XP_020929150.1 up-regulated during skeletal muscle growth protein 5, Sus scrofa

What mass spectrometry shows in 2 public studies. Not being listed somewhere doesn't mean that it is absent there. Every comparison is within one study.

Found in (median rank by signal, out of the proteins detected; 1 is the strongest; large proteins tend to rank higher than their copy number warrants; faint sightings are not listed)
heart: #260 of 1300 (2 studies, 220 to 300)
skeletal muscle (thigh): #610 of 1700 (1 study)
skeletal muscle: #860 of 1400 (1 study)